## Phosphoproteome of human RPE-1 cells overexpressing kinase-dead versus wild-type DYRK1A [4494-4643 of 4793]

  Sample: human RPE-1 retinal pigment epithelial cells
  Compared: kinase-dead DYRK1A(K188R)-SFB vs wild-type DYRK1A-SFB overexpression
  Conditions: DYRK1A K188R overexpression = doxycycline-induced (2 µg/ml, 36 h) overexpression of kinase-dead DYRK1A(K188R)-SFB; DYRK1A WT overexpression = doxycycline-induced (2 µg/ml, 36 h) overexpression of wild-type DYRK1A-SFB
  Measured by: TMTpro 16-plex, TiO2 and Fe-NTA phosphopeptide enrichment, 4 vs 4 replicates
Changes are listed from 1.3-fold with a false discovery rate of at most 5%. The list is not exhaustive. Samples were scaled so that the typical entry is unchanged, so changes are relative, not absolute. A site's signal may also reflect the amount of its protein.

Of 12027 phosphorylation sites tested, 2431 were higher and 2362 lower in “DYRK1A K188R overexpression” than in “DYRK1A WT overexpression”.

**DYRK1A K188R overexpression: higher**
HUWE1 S2365 (E3 ubiquitin-protein ligase HUWE1) [Q7Z6Z7]: 1.4x, 4/4 agree; VIM S8 (Vimentin) [P08670]: 1.4x, 4/4 agree; TTC14 S629 (Tetratricopeptide repeat protein 14) [Q96N46]: 1.4x, 4/4 agree; MAST2 S66 (Microtubule-associated serine/threonine-protein kinase 2) [Q6P0Q8]: 1.4x, 4/4 agree; CCDC9B S193 (Coiled-coil domain-containing protein 9B) [Q6ZUT6]: 1.4x, 4/4 agree; POLR2A T1885 (DNA-directed RNA polymerase II subunit RPB1) [P24928]: 1.4x, 4/4 agree; DNM1 T780 (Dynamin-1) [Q05193]: 1.4x, 4/4 agree; NEK3 S355 (Serine/threonine-protein kinase Nek3) [P51956]: 1.4x, 4/4 agree; SPATA33 S35 (Spermatogenesis-associated protein 33) [Q96N06]: 1.4x, 4/4 agree.
CSPP1 S966 (Centrosome and spindle pole-associated protein 1) [Q1MSJ5]: 1.4x, 4/4 agree; CLASP1 S646 (CLIP-associating protein 1) [Q7Z460]: 1.4x, 4/4 agree; NCOR2 S54 (Nuclear receptor corepressor 2) [C9JFD3]: 1.4x, 4/4 agree; TJP2 T1027 (Tight junction protein ZO-2) [Q9UDY2]: 1.4x, 4/4 agree; ICE1 S1692 (Little elongation complex subunit 1) [Q9Y2F5]: 1.4x, 4/4 agree; FARP1 S418 (FERM, RhoGEF and pleckstrin domain-containing protein 1) [Q9Y4F1]: 1.4x, 4/4 agree; MARCHF7 S300 (E3 ubiquitin-protein ligase MARCHF7) [Q9H992]: 1.4x, 4/4 agree; SNTB2 S395 (Beta-2-syntrophin) [Q13425]: 1.4x, 4/4 agree; PCF11 S777 (Pre-mRNA cleavage complex 2 protein Pcf11) [O94913]: 1.4x, 4/4 agree.
SH3BP4 S271 (SH3 domain-binding protein 4) [Q9P0V3]: 1.4x, 4/4 agree; MICAL3 S685 ([F-actin]-monooxygenase MICAL3) [Q7RTP6]: 1.4x, 4/4 agree; H3C15 S58 (Histone H3.2) [Q71DI3]: 1.4x, 4/4 agree; POC5 S105 (Centrosomal protein POC5) [Q8NA72]: 1.4x, 4/4 agree; BCLAF1 S414 (Bcl-2-associated transcription factor 1) [Q9NYF8]: 1.4x, 4/4 agree; URB2 S1140 (Unhealthy ribosome biogenesis protein 2 homolog) [Q14146]: 1.4x, 4/4 agree; MARK3 S492 (MAP/microtubule affinity-regulating kinase 3) [A0A0A0MSZ1]: 1.4x, 4/4 agree; AHNAK S3409 (Neuroblast differentiation-associated protein AHNAK) [Q09666]: 1.4x, 4/4 agree; RBL2 S1112 (Retinoblastoma-like protein 2) [Q08999]: 1.4x, 4/4 agree.
HERC1 S1342 (Probable E3 ubiquitin-protein ligase HERC1) [Q15751]: 1.4x, 4/4 agree; ERI1 S62 (3'-5' exoribonuclease 1) [Q8IV48]: 1.4x, 4/4 agree; FOSL2 S232 (Fos-related antigen 2) [P15408]: 1.4x, 4/4 agree; UCKL1 S13 (Uridine-cytidine kinase-like 1) [Q9NWZ5]: 1.4x, 4/4 agree; KLC1 S524 (Kinesin light chain 1) [Q07866]: 1.4x, 4/4 agree; ITFG2 S220 (KICSTOR complex protein ITFG2) [Q969R8]: 1.4x, 4/4 agree; SIPA1L1 S1508 (Signal-induced proliferation-associated 1-like protein 1) [O43166]: 1.4x, 4/4 agree; TAF7 S171 (Transcription initiation factor TFIID subunit 7) [Q15545]: 1.4x, 4/4 agree; CLASRP S294 (CLK4-associating serine/arginine rich protein) [Q8N2M8]: 1.4x, 4/4 agree.
NCOA2 S699 (Nuclear receptor coactivator 2) [Q15596]: 1.4x, 4/4 agree; TAF6 S532 (Transcription initiation factor TFIID subunit 6) [P49848]: 1.4x, 4/4 agree; OSBPL3 S372 (Oxysterol-binding protein-related protein 3) [Q9H4L5]: 1.4x, 4/4 agree; RALGPS2 S308 (Ras-specific guanine nucleotide-releasing factor RalGPS2) [Q86X27]: 1.4x, 4/4 agree; PBXIP1 S43 (Pre-B-cell leukemia transcription factor-interacting protein 1) [Q96AQ6]: 1.4x, 4/4 agree; FLNA S1084 (Filamin-A) [P21333]: 1.4x, 4/4 agree; EP400 S736 (E1A-binding protein p400) [Q96L91]: 1.4x, 4/4 agree; SCRIB S1297 (Protein scribble homolog) [A0A0G2JMS7]: 1.4x, 4/4 agree; TEX2 S162 (Testis-expressed protein 2) [Q8IWB9]: 1.4x, 4/4 agree.
GIGYF1 S406 (GRB10-interacting GYF protein 1) [O75420]: 1.4x, 4/4 agree; DKFZp586F0420 S93 (Mitogen-activated protein kinase kinase kinase 7) [Q9UG54]: 1.4x, 4/4 agree; SMTN S800 (Smoothelin) [P53814]: 1.4x, 4/4 agree; TAB2 S450 (TGF-beta-activated kinase 1 and MAP3K7-binding protein 2) [Q9NYJ8]: 1.4x, 4/4 agree; TCOF1 S1378 (Treacle protein) [Q13428]: 1.4x, 4/4 agree; ZNRF2 S135 (E3 ubiquitin-protein ligase ZNRF2) [Q8NHG8]: 1.4x, 4/4 agree; POM121 S108 (Nuclear envelope pore membrane protein POM 121) [Q96HA1]: 1.4x, 4/4 agree; WDR4 S391 (tRNA (guanine-N(7)-)-methyltransferase non-catalytic subunit WDR4) [P57081]: 1.4x, 4/4 agree; YAP1 S403 (Transcriptional coactivator YAP1) [P46937]: 1.4x, 4/4 agree.
CLEC16A S863 (Protein CLEC16A) [Q2KHT3]: 1.4x, 4/4 agree; AFTPH T617 (Aftiphilin) [Q6ULP2]: 1.4x, 4/4 agree; PAICS S107 (Bifunctional phosphoribosylaminoimidazole carboxylase/phosphoribosylaminoimidazole succinocarboxamide synthetase) [P22234]: 1.4x, 4/4 agree; OTUD4 S1006 (OTU domain-containing protein 4) [Q01804]: 1.4x, 4/4 agree; TRIM32 S335 (E3 ubiquitin-protein ligase TRIM32) [Q13049]: 1.4x, 4/4 agree; ANTXR1 S381 (Anthrax toxin receptor 1) [Q9H6X2]: 1.4x, 4/4 agree; ZNF622 S143 (Cytoplasmic 60S subunit biogenesis factor ZNF622) [Q969S3]: 1.4x, 4/4 agree; TNRC6C S924 (Trinucleotide repeat-containing gene 6C protein) [Q9HCJ0]: 1.4x, 4/4 agree; RGPD5 S21 (RANBP2-like and GRIP domain-containing protein 5/6) [Q99666]: 1.4x, 4/4 agree.
ARFGEF3 S632 (Brefeldin A-inhibited guanine nucleotide-exchange protein 3) [Q5TH69]: 1.4x, 4/4 agree; GAS2L1 S470 (GAS2-like protein 1) [Q99501]: 1.4x, 4/4 agree; QSER1 T1341 and/or S1348 (Glutamine and serine-rich protein 1) [Q2KHR3]: 1.4x, 4/4 agree; POLR2A T1912 (DNA-directed RNA polymerase II subunit RPB1) [P24928]: 1.4x, 4/4 agree; NDE1 S239 (Nuclear distribution protein nudE homolog 1) [Q9NXR1]: 1.4x, 4/4 agree; KIAA1671 S1669 (Uncharacterized protein KIAA1671) [Q9BY89]: 1.4x, 4/4 agree; RAB11FIP1 S435 (Rab11 family-interacting protein 1) [Q6WKZ4]: 1.4x, 4/4 agree; NCOA2 S493 (Nuclear receptor coactivator 2) [Q15596]: 1.4x, 4/4 agree; RPL23 S41 (Large ribosomal subunit protein uL14) [P62829]: 1.4x, 4/4 agree.
SEC16A S595 (Protein transport protein Sec16A) [O15027]: 1.4x, 4/4 agree; PCM1 S65 (Pericentriolar material 1 protein) [Q15154]: 1.4x, 4/4 agree; CENPJ S265 (Centromere protein J) [F6VUX8]: 1.4x, 4/4 agree.

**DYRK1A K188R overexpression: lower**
THRAP3 S253 (Thyroid hormone receptor-associated protein 3) [Q9Y2W1]: 1.3x, 4/4 agree; EIF4B T500 (Eukaryotic translation initiation factor 4B) [P23588]: 1.3x, 4/4 agree; SPEN S1006 (Msx2-interacting protein) [Q96T58]: 1.3x, 4/4 agree; SRPK2 T498 (SRSF protein kinase 2) [P78362]: 1.3x, 4/4 agree; PTPRA S189 (Receptor-type tyrosine-protein phosphatase alpha) [P18433]: 1.3x, 4/4 agree; LEMD2 S166 (LEM domain-containing protein 2) [Q8NC56]: 1.3x, 4/4 agree; ARHGEF11 S255 (Rho guanine nucleotide exchange factor 11) [O15085]: 1.3x, 4/4 agree; ACIN1 T414 (Apoptotic chromatin condensation inducer in the nucleus) [Q9UKV3]: 1.3x, 4/4 agree; ZDHHC20 S305 (Palmitoyltransferase) [Q5W0Z9]: 1.3x, 4/4 agree; RBMXL1 S326 (RNA binding motif protein, X-linked-like-1) [Q96E39]: 1.3x, 4/4 agree; PUS1 T426 (tRNA pseudouridine synthase) [Q9Y606]: 1.3x, 4/4 agree; WASHC2C T331 (WASH complex subunit 2C) [Q9Y4E1]: 1.3x, 4/4 agree; SFSWAP S909 (Splicing factor, suppressor of white-apricot homolog) [Q12872]: 1.3x, 4/4 agree; TASOR S1103 (Protein TASOR) [Q9UK61]: 1.3x, 4/4 agree; CC2D1B S209 (Coiled-coil and C2 domain-containing protein 1B) [Q5T0F9]: 1.3x, 4/4 agree; C1orf21 S93 (Uncharacterized protein C1orf21) [Q9H246]: 1.3x, 4/4 agree; FAM83H S914 (Protein FAM83H) [Q6ZRV2]: 1.3x, 4/4 agree; SRRM1 S402 (Serine/arginine repetitive matrix protein 1) [Q8IYB3]: 1.3x, 4/4 agree; SCAF1 S612 and/or S614 (Splicing factor, arginine/serine-rich 19) [Q9H7N4]: 1.3x, 4/4 agree; NAV1 S391 (Neuron navigator 1) [Q8NEY1]: 1.3x, 4/4 agree; PPAN S359 (Suppressor of SWI4 1 homolog) [Q9NQ55]: 1.3x, 4/4 agree; POLM S12 (DNA-directed DNA/RNA polymerase mu) [Q9NP87]: 1.3x, 4/4 agree; SPTBN1 T2187 (Spectrin beta chain, non-erythrocytic 1) [Q01082]: 1.3x, 4/4 agree; JMJD1C S1228 (Probable JmjC domain-containing histone demethylation protein 2C) [Q15652]: 1.3x, 4/4 agree; MAST4 S1822 (Microtubule-associated serine/threonine-protein kinase 4) [O15021]: 1.3x, 4/4 agree; PLCE1 S1709 (1-phosphatidylinositol 4,5-bisphosphate phosphodiesterase epsilon-1) [Q9P212]: 1.3x, 4/4 agree; EMC4 S36 (ER membrane protein complex subunit 4) [Q5J8M3]: 1.3x, 4/4 agree; NAA30 S190 (N-alpha-acetyltransferase 30) [Q147X3]: 1.3x, 4/4 agree; SCAP S448 (Sterol regulatory element-binding protein cleavage-activating protein) [A0A0A0MTG6]: 1.3x, 4/4 agree; IRF2BPL S519 (Probable E3 ubiquitin-protein ligase IRF2BPL) [Q9H1B7]: 1.3x, 4/4 agree.
TCEB3 S125 (Transcription elongation factor B polypeptide 3) [A0A024RAC6]: 1.3x, 4/4 agree; TNS3 S901 (Tensin-3) [Q68CZ2]: 1.3x, 4/4 agree; LARP1B T454 (La-related protein 1B) [Q659C4]: 1.3x, 4/4 agree; SF3B1 T426 (Splicing factor 3B subunit 1) [O75533]: 1.3x, 4/4 agree; ESYT2 S761 (Extended synaptotagmin-2) [A0FGR8]: 1.3x, 4/4 agree; BASP1 S177 (Brain acid soluble protein 1) [P80723]: 1.3x, 4/4 agree; TRIP12 S77 (E3 ubiquitin-protein ligase TRIP12) [Q14669]: 1.3x, 4/4 agree; XRN2 S487 (5'-3' exoribonuclease 2) [Q9H0D6]: 1.3x, 4/4 agree; ZDHHC5 T348 (Palmitoyltransferase ZDHHC5) [Q9C0B5]: 1.3x, 4/4 agree; HERC2 S1942 and/or T1944 (E3 ubiquitin-protein ligase HERC2) [O95714]: 1.3x, 4/4 agree; MYO18A S140 (Unconventional myosin-XVIIIa) [Q92614]: 1.3x, 4/4 agree; NRP1 Y920 (Neuropilin-1) [O14786]: 1.3x, 4/4 agree; SPEG T2844 (Striated muscle preferentially expressed protein kinase) [Q15772]: 1.3x, 4/4 agree; PUS7 S10 (Pseudouridylate synthase 7 homolog) [Q96PZ0]: 1.3x, 4/4 agree; MAVS S222 (Mitochondrial antiviral-signaling protein) [Q7Z434]: 1.3x, 4/4 agree; MID1 S98 (E3 ubiquitin-protein ligase Midline-1) [C9JZJ7]: 1.3x, 4/4 agree; WDR26 S121 (WD repeat-containing protein 26) [Q9H7D7]: 1.3x, 4/4 agree; AHNAK2 S1172 (Protein AHNAK2) [Q8IVF2]: 1.3x, 4/4 agree; MUC17 S1218 and/or T1219 and/or T1222 (Mucin-17) [Q685J3]: 1.3x, 4/4 agree; DISP2 S1175 (Protein dispatched homolog 2) [A7MBM2]: 1.3x, 4/4 agree; ICE1 S960 (Little elongation complex subunit 1) [Q9Y2F5]: 1.3x, 4/4 agree; POM121 S179 (Nuclear envelope pore membrane protein POM 121) [Q96HA1]: 1.3x, 4/4 agree; PRRC2C S1544 (Protein PRRC2C) [Q9Y520]: 1.3x, 4/4 agree; MAGED2 S190 (Melanoma-associated antigen D2) [Q9UNF1]: 1.3x, 4/4 agree; PRRC2A S380 (Protein PRRC2A) [P48634]: 1.3x, 4/4 agree; MAP1B S343 (Microtubule-associated protein 1B) [P46821]: 1.3x, 4/4 agree; SNX24 S113 (Sorting nexin-24) [Q9Y343]: 1.3x, 4/4 agree; NAV1 S760 (Neuron navigator 1) [Q8NEY1]: 1.3x, 4/4 agree; PPFIA1 S745 (Liprin-alpha-1) [Q13136]: 1.3x, 4/4 agree; SIPA1 S55 (Signal-induced proliferation-associated protein 1) [Q96FS4]: 1.3x, 4/4 agree.
MAP1S S640 (Microtubule-associated protein 1S) [Q66K74]: 1.3x, 4/4 agree; CCM2 S416 (Cerebral cavernous malformations 2 protein) [Q9BSQ5]: 1.3x, 4/4 agree; SRRM1 S738 (Serine/arginine repetitive matrix protein 1) [Q8IYB3]: 1.3x, 4/4 agree; MYCBP2 S2812 (E3 ubiquitin-protein ligase MYCBP2) [O75592]: 1.3x, 4/4 agree; PPP1R12A S995 (Protein phosphatase 1 regulatory subunit 12A) [O14974]: 1.3x, 4/4 agree; JUND S251 (Transcription factor JunD) [P17535]: 1.3x, 4/4 agree; MTFR1L S238 (Mitochondrial fission regulator 1-like) [Q9H019]: 1.3x, 4/4 agree; KDM2B S474 (Lysine-specific demethylase 2B) [Q8NHM5]: 1.3x, 4/4 agree; TANC2 S1476 (Protein TANC2) [Q9HCD6]: 1.3x, 4/4 agree; ZRANB2 S280 (Zinc finger Ran-binding domain-containing protein 2) [O95218]: 1.3x, 4/4 agree; MYCBP2 S2839 (E3 ubiquitin-protein ligase MYCBP2) [O75592]: 1.3x, 4/4 agree; RBMX S326 (RNA-binding motif protein, X chromosome) [P38159]: 1.3x, 4/4 agree; KIAA1549L S1333 (UPF0606 protein KIAA1549L) [Q6ZVL6]: 1.3x, 4/4 agree; DNAJC6 S566 (Auxilin) [O75061]: 1.3x, 4/4 agree; SRRM2 S1387 (Serine/arginine repetitive matrix protein 2) [Q9UQ35]: 1.3x, 4/4 agree.